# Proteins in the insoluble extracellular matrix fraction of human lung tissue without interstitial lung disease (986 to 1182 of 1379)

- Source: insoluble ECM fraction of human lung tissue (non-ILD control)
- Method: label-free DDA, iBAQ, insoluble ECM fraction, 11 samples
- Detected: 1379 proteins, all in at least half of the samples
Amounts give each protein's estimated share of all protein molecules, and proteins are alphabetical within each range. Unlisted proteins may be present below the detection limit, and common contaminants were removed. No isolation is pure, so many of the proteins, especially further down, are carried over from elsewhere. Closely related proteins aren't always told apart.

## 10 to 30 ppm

| symbol | protein id | name | usual location |
| --- | --- | --- | --- |
| ALPL | P05186 | Alkaline phosphatase, tissue-nonspecific isozyme | cell membrane and extracellular vesicle membrane |
| ALYREF | Q86V81 | THO complex subunit 4 | nucleus and cytoplasm |
| B4GALT5 | O43286 | Beta-1,4-galactosyltransferase 5 | Golgi |
| C4B | P0C0L5 | Complement C4-B | secreted and synapse |
| C8A | P07357 | Complement component C8 alpha chain | secreted and target cell membrane |
| CACNA2D1 | P54289 | Voltage-dependent calcium channel subunit alpha-2/delta-1 | membrane and cell membrane |
| CBR1 | P16152 | Carbonyl reductase [NADPH] 1 | cytoplasm |
| CCT4 | P50991 | T-complex protein 1 subunit delta | cytoplasm and melanosome |
| COMT | P21964 | Catechol O-methyltransferase | cytoplasm and cell membrane |
| CPVL | Q9H3G5 | Probable serine carboxypeptidase CPVL |  |
| CPZ | Q66K79 | Carboxypeptidase Z | secreted and extracellular space |
| DNAJA3 | Q96EY1 | DnaJ homolog subfamily A member 3, mitochondrial | mitochondrion and cytoplasm |
| ECHS1 | P30084 | Enoyl-CoA hydratase, mitochondrial | mitochondrion |
| EIF4A1 | P60842 | Eukaryotic initiation factor 4A-I | cytoplasm and perinuclear region |
| EMC7 | Q9NPA0 | Endoplasmic reticulum membrane protein complex subunit 7 | endoplasmic reticulum |
| EPB41 | P11171 | Protein 4.1 | cytoplasm and cytoskeleton |
| FLII | Q13045 | Protein flightless-1 homolog | nucleus and cytoplasm |
| FLOT2 | Q14254 | Flotillin-2 | cell membrane and membrane |
| GCA | P28676 | Grancalcin | cytoplasm and cytoplasmic granule membrane |
| HCK | P08631 | Tyrosine-protein kinase HCK | lysosome and membrane |
| HNRNPUL2 | Q1KMD3 | Heterogeneous nuclear ribonucleoprotein U-like protein 2 | nucleus |
| ITGA3 | P26006 | Integrin alpha-3 | cell membrane and cell projection |
| ITIH3 | Q06033 | Inter-alpha-trypsin inhibitor heavy chain H3 | secreted |
| IVD | P26440 | Isovaleryl-CoA dehydrogenase, mitochondrial | mitochondrion |
| LAMC3 | Q9Y6N6 | Laminin subunit gamma-3 | secreted and extracellular space |
| LAMP2 | P13473 | Lysosome-associated membrane glycoprotein 2 | lysosome and endosome membrane |
| MAPK1 | P28482 | Mitogen-activated protein kinase 1 | cytoplasm and cytoskeleton |
| NDRG1 | Q92597 | Protein NDRG1 | cytoplasm and cytosol |
| NIPSNAP2 | O75323 | Protein NipSnap homolog 2 | mitochondrion |
| NIPSNAP3A | Q9UFN0 | Protein NipSnap homolog 3A | cytoplasm and cytosol |
| NTN4 | Q9HB63 | Netrin-4 | secreted and extracellular space |
| PDLIM1 | O00151 | PDZ and LIM domain protein 1 | cytoplasm and cytoskeleton |
| PLS3 | P13797 | Plastin-3 | cytoplasm |
| PRKACA | P17612 | cAMP-dependent protein kinase catalytic subunit alpha | cytoplasm and cell membrane |
| PRKAR2A | P13861 | cAMP-dependent protein kinase type II-alpha regulatory subunit | cytoplasm and cell membrane |
| PSMD13 | Q9UNM6 | 26S proteasome non-ATPase regulatory subunit 13 |  |
| RRBP1 | Q9P2E9 | Ribosome-binding protein 1 | endoplasmic reticulum |
| SSB | P05455 | Lupus La protein | nucleus |
| STOML2 | Q9UJZ1 | Stomatin-like protein 2, mitochondrial | cell membrane and mitochondrion |
| SULT1A4 | P0DMN0 | Sulfotransferase 1A4 | cytoplasm |
| TM9SF3 | Q9HD45 | Transmembrane 9 superfamily member 3 | membrane |
| TYMP | P19971 | Thymidine phosphorylase |  |
| ZMPSTE24 | O75844 | CAAX prenyl protease 1 homolog | endoplasmic reticulum and nucleus |

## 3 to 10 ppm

| gene name | protein id | name | usual location |
| --- | --- | --- | --- |
| ACAN | P16112 | Aggrecan core protein | secreted and extracellular space |
| ACLY | P53396 | ATP-citrate synthase | cytoplasm and cytosol |
| ADAMTS4 | O75173 | A disintegrin and metalloproteinase with thrombospondin motifs 4 | secreted and extracellular space |
| AKR1B1 | P15121 | Aldo-keto reductase family 1 member B1 | cytoplasm |
| ALAD | P13716 | Delta-aminolevulinic acid dehydratase | cytoplasm and cytosol |
| ALDH3A2 | P51648 | Aldehyde dehydrogenase family 3 member A2 | microsome membrane and endoplasmic reticulum |
| ALDH6A1 | Q02252 | Methylmalonate-semialdehyde/malonate-semialdehyde dehydrogenase [acylating], mitochondrial | mitochondrion |
| ANK1 | P16157 | Ankyrin-1 | cytoplasm and cytoskeleton |
| ARCN1 | P48444 | Coatomer subunit delta | cytoplasm and Golgi |
| ARPC3 | O15145 | Actin-related protein 2/3 complex subunit 3 | cytoplasm and cytoskeleton |
| ASS1 | P00966 | Argininosuccinate synthase | cytoplasm and cytosol |
| ATP6V0A1 | Q93050 | V-type proton ATPase 116 kDa subunit a 1 | cytoplasmic vesicle and clathrin-coated vesicle membrane |
| BPGM | P07738 | Bisphosphoglycerate mutase |  |
| C4A | P0C0L4 | Complement C4-A | secreted and synapse |
| CA3 | P07451 | Carbonic anhydrase 3 | cytoplasm |
| CALCOCO2 | Q13137 | Calcium-binding and coiled-coil domain-containing protein 2 | cytoplasm and perinuclear region |
| CAMP | P49913 | Cathelicidin antimicrobial peptide | secreted and vesicle |
| CAST | P20810 | Calpastatin |  |
| CCT5 | P48643 | T-complex protein 1 subunit epsilon | cytoplasm and cytoskeleton |
| CCT6A | P40227 | T-complex protein 1 subunit zeta | cytoplasm |
| CCT8 | P50990 | T-complex protein 1 subunit theta | cytoplasm and cytoskeleton |
| CD163 | Q86VB7 | Scavenger receptor cysteine-rich type 1 protein M130 | secreted and cell membrane |
| CFD | P00746 | Complement factor D | secreted |
| CKAP4 | Q07065 | Cytoskeleton-associated protein 4 | endoplasmic reticulum and cell membrane |
| CLEC14A | Q86T13 | C-type lectin domain family 14 member A | membrane |
| CLIC4 | Q9Y696 | Chloride intracellular channel protein 4 | cytoplasm and cytoskeleton |
| COL10A1 | Q03692 | Collagen alpha-1(X) chain | secreted and extracellular space |
| COPB1 | P53618 | Coatomer subunit beta | cytoplasm and Golgi |
| COPB2 | P35606 | Coatomer subunit beta' | cytoplasm and cytosol |
| CPB2 | Q96IY4 | Carboxypeptidase B2 | secreted |
| CPNE1 | Q99829 | Copine-1 | nucleus and cytoplasm |
| CPNE3 | O75131 | Copine-3 | nucleus and cytoplasm |
| CTNND1 | O60716 | Catenin delta-1 | cell junction and adherens junction |
| CTSL | P07711 | Procathepsin L | lysosome and apical cell membrane |
| DARS1 | P14868 | Aspartate--tRNA ligase, cytoplasmic | cytoplasm and cytosol |
| DCXR | Q7Z4W1 | L-xylulose reductase | membrane |
| DDB1 | Q16531 | DNA damage-binding protein 1 | cytoplasm and nucleus |
| DDX1 | Q92499 | ATP-dependent RNA helicase DDX1 | nucleus and cytoplasm |
| DDX5 | P17844 | Probable ATP-dependent RNA helicase DDX5 | nucleus and nucleolus |
| DDX6 | P26196 | Probable ATP-dependent RNA helicase DDX6 | cytoplasm and p-body |
| DECR1 | Q16698 | 2,4-dienoyl-CoA reductase [(3E)-enoyl-CoA-producing], mitochondrial | mitochondrion |
| DHX15 | O43143 | ATP-dependent RNA helicase DHX15 | nucleus and nucleolus |
| DHX9 | Q08211 | ATP-dependent RNA helicase A | nucleus and nucleoplasm |
| DMBT1 | Q9UGM3 | Scavenger receptor cysteine-rich domain-containing protein DMBT1 | secreted |
| DNAJA2 | O60884 | DnaJ homolog subfamily A member 2 | membrane |
| DNASE1L3 | Q13609 | Deoxyribonuclease gamma | nucleus and endoplasmic reticulum |
| DNPH1 | O43598 | 5-hydroxymethyl-dUMP N-hydrolase | cytoplasm and nucleus |
| DYNC2H1 | Q8NCM8 | Cytoplasmic dynein 2 heavy chain 1 | cytoplasm and cytoskeleton |
| EEF1D | P29692 | Elongation factor 1-delta | nucleus |
| EIF5 | P55010 | Eukaryotic translation initiation factor 5 | cytoplasm |
| ENTPD1 | P49961 | Ectonucleoside triphosphate diphosphohydrolase 1 | membrane and caveola |
| EPB41L2 | O43491 | Band 4.1-like protein 2 | cytoplasm and cytoskeleton |
| EPB41L5 | Q9HCM4 | Band 4.1-like protein 5 | cytoplasm and cell junction |
| ERP44 | Q9BS26 | Endoplasmic reticulum resident protein 44 | endoplasmic reticulum |
| ESYT1 | Q9BSJ8 | Extended synaptotagmin-1 | endoplasmic reticulum and cell membrane |
| ETF1 | P62495 | Eukaryotic peptide chain release factor subunit 1 | cytoplasm |
| F12 | P00748 | Coagulation factor XII | secreted |
| FASN | P49327 | Fatty acid synthase | cytoplasm and melanosome |
| FCRL5 | Q96RD9 | Fc receptor-like protein 5 | cell membrane |
| FGL1 | Q08830 | Fibrinogen-like protein 1 | secreted |
| FH | P07954 | Fumarate hydratase, mitochondrial | mitochondrion and cytoplasm |
| FLNB | O75369 | Filamin-B | cytoplasm and cell cortex |
| FMOD | Q06828 | Fibromodulin | secreted and extracellular space |
| FN3KRP | Q9HA64 | Ketosamine-3-kinase |  |
| GBP1 | P32455 | Guanylate-binding protein 1 | cytoplasmic vesicle membrane and Golgi |
| GGH | Q92820 | Gamma-glutamyl hydrolase | secreted and extracellular space |
| GIMAP1 | Q8WWP7 | GTPase IMAP family member 1 | endoplasmic reticulum and Golgi |
| GLYR1 | Q49A26 | Cytokine-like nuclear factor N-PAC | nucleus and chromosome |
| GSPT1 | P15170 | Eukaryotic peptide chain release factor GTP-binding subunit ERF3A |  |
| GSTK1 | Q9Y2Q3 | Glutathione S-transferase kappa 1 | peroxisome |
| GZMK | P49863 | Granzyme K | secreted and cytoplasmic granule |
| HAGH | Q16775 | Hydroxyacylglutathione hydrolase, mitochondrial | mitochondrion and cytoplasm |
| HCLS1 | P14317 | Hematopoietic lineage cell-specific protein | membrane and cytoplasm |
| HEBP1 | Q9NRV9 | Heme-binding protein 1 | cytoplasm |
| HEXB | P07686 | Beta-hexosaminidase subunit beta | lysosome and cytoplasmic vesicle |
| HM13 | Q8TCT9 | Signal peptide peptidase | endoplasmic reticulum and membrane |
| HSDL2 | Q6YN16 | Hydroxysteroid dehydrogenase-like protein 2 | peroxisome and mitochondrion |
| HSPA12B | Q96MM6 | Heat shock 70 kDa protein 12B |  |
| HSPA2 | P54652 | Heat shock-related 70 kDa protein 2 | cytoplasm and cytoskeleton |
| HTRA3 | P83110 | Serine protease HTRA3 | secreted |
| IFITM3 | Q01628 | Interferon-induced transmembrane protein 3 | cell membrane and late endosome membrane |
| IGA2 | P0DOX2 | Immunoglobulin alpha-2 heavy chain | secreted and cell membrane |
| IGD | P0DOX3 | Immunoglobulin delta heavy chain | secreted and cell membrane |
| IGLV3-19 | P01714 | Immunoglobulin lambda variable 3-19 | secreted and cell membrane |
| ILF3 | Q12906 | Interleukin enhancer-binding factor 3 | nucleus and nucleolus |
| ITCH | Q96J02 | E3 ubiquitin-protein ligase Itchy homolog | cell membrane and cytoplasm |
| ITGA5 | P08648 | Integrin alpha-5 | cell membrane and cell junction |
| ITGA7 | Q13683 | Integrin alpha-7 | membrane |
| ITGB2 | P05107 | Integrin beta-2 | cell membrane and membrane raft |
| KANK2 | Q63ZY3 | KN motif and ankyrin repeat domain-containing protein 2 | cytoplasm and mitochondrion |
| KPNB1 | Q14974 | Importin subunit beta-1 | cytoplasm and nucleus |
| LIPH | Q8WWY8 | Lipase member H | secreted and cell membrane |
| LPCAT1 | Q8NF37 | Lysophosphatidylcholine acyltransferase 1 | endoplasmic reticulum and Golgi |
| MAPRE1 | Q15691 | Microtubule-associated protein RP/EB family member 1 | cytoplasm and cytoskeleton |
| MATR3 | P43243 | Matrin-3 | nucleus |
| MCAM | P43121 | Cell surface glycoprotein MUC18 | membrane |
| MMP10 | P09238 | Stromelysin-2 | secreted and extracellular space |
| MTDH | Q86UE4 | Protein LYRIC | endoplasmic reticulum and nucleus |
| MYH6 | P13533 | Myosin-6 | cytoplasm and myofibril |
| MYO1G | B0I1T2 | Unconventional myosin-Ig | cell membrane and cell projection |
| NAMPT | P43490 | Nicotinamide phosphoribosyltransferase | nucleus and cytoplasm |
| NANS | Q9NR45 | N-acetylneuraminate-9-phosphate synthase |  |
| NCF1C | A8MVU1 | Putative neutrophil cytosol factor 1C | cytoplasm |
| NEB | P20929 | Nebulin | cytoplasm and myofibril |
| NHERF2 | Q15599 | Na(+)/H(+) exchange regulatory cofactor NHE-RF2 | endomembrane system and nucleus |
| NIBAN2 | Q96TA1 | Protein Niban 2 | cytoplasm and cytosol |
| NOMO3 | P69849 | BOS complex subunit NOMO3 | endoplasmic reticulum |
| NUDT21 | O43809 | Cleavage and polyadenylation specificity factor subunit 5 | nucleus and cytoplasm |
| ODF2 | Q5BJF6 | Outer dense fiber protein 2 | cytoplasm and cytoskeleton |
| OLFM4 | Q6UX06 | Olfactomedin-4 | secreted and extracellular space |
| PCK2 | Q16822 | Phosphoenolpyruvate carboxykinase [GTP], mitochondrial | mitochondrion |
| PDHB | P11177 | Pyruvate dehydrogenase E1 component subunit beta, mitochondrial | mitochondrion |
| PDLIM3 | Q53GG5 | PDZ and LIM domain protein 3 | cytoplasm and myofibril |
| PDLIM5 | Q96HC4 | PDZ and LIM domain protein 5 | postsynaptic density and presynapse |
| PECAM1 | P16284 | Platelet endothelial cell adhesion molecule | cell membrane and membrane raft |
| PFKM | P08237 | ATP-dependent 6-phosphofructokinase, muscle type | cytoplasm |
| PGLYRP1 | O75594 | Peptidoglycan recognition protein 1 | secreted and cytoplasmic granule |
| PGLYRP2 | Q96PD5 | N-acetylmuramoyl-L-alanine amidase | secreted and membrane |
| PGM2L1 | Q6PCE3 | Glucose 1,6-bisphosphate synthase | cytoplasm and cytosol |
| PIP4K2A | P48426 | Phosphatidylinositol 5-phosphate 4-kinase type-2 alpha | cell membrane and nucleus |
| PIP4K2B | P78356 | Phosphatidylinositol 5-phosphate 4-kinase type-2 beta | endoplasmic reticulum and cell membrane |
| PKLR | P30613 | Pyruvate kinase PKLR |  |
| PLAT | P00750 | Tissue-type plasminogen activator | secreted and extracellular space |
| PLTP | P55058 | Phospholipid transfer protein | secreted and nucleus |
| PML | P29590 | Protein PML | nucleus and nucleoplasm |
| PNP | P00491 | Purine nucleoside phosphorylase | cytoplasm |
| PPP2R1A | P30153 | Serine/threonine-protein phosphatase 2A 65 kDa regulatory subunit A alpha isoform | cytoplasm and nucleus |
| PPP2R2A | P63151 | Serine/threonine-protein phosphatase 2A 55 kDa regulatory subunit B alpha isoform |  |
| PRDX4 | Q13162 | Peroxiredoxin-4 | cytoplasm and endoplasmic reticulum |
| PSMC3 | P17980 | 26S proteasome regulatory subunit 6A | cytoplasm and nucleus |
| PSMD9 | O00233 | 26S proteasome non-ATPase regulatory subunit 9 |  |
| PTPN6 | P29350 | Tyrosine-protein phosphatase non-receptor type 6 | cytoplasm and nucleus |
| PXDN | Q92626 | Peroxidasin homolog | secreted and extracellular space |
| PYGB | P11216 | Glycogen phosphorylase, brain form |  |
| RAB10 | P61026 | Ras-related protein Rab-10 | cytoplasmic vesicle membrane and Golgi |
| RMDN3 | Q96TC7 | Regulator of microtubule dynamics protein 3 | mitochondrion and cytoplasm |
| SEC23A | Q15436 | Protein transport protein Sec23A | cytoplasmic vesicle and copii-coated vesicle membrane |
| SEC31A | O94979 | Protein transport protein Sec31A | cytoplasm and cytoplasmic vesicle |
| SERBP1 | Q8NC51 | SERPINE1 mRNA-binding protein 1 | cytoplasm and nucleus |
| SFTPD | P35247 | Pulmonary surfactant-associated protein D | secreted and extracellular space |
| SND1 | Q7KZF4 | Staphylococcal nuclease domain-containing protein 1 | cytoplasm and nucleus |
| SNTB2 | Q13425 | Beta-2-syntrophin | membrane and cytoplasmic vesicle |
| SPON1 | Q9HCB6 | Spondin-1 | secreted and extracellular space |
| SQSTM1 | Q13501 | Sequestosome-1 | cytoplasmic vesicle and autophagosome |
| ST6GALNAC5 | Q9BVH7 | Alpha-N-acetylgalactosaminide alpha-2,6-sialyltransferase 5 | Golgi |
| STAT1 | P42224 | Signal transducer and activator of transcription 1-alpha/beta | cytoplasm and nucleus |
| SUSD2 | Q9UGT4 | Sushi domain-containing protein 2 | cell membrane |
| SVEP1 | Q4LDE5 | Sushi, von Willebrand factor type A, EGF and pentraxin domain-containing protein 1 | secreted and nucleus |
| TFPI | P10646 | Tissue factor pathway inhibitor | secreted and microsome membrane |
| TOLLIP | Q9H0E2 | Toll-interacting protein | cytoplasm and endosome |
| TWF2 | Q6IBS0 | Twinfilin-2 | cytoplasm and cytoskeleton |
| USP14 | P54578 | Ubiquitin carboxyl-terminal hydrolase 14 | cytoplasm and cell membrane |
| VPS35 | Q96QK1 | Vacuolar protein sorting-associated protein 35 | cytoplasm and membrane |
| WNT11 | O96014 | Protein Wnt-11 | secreted and extracellular space |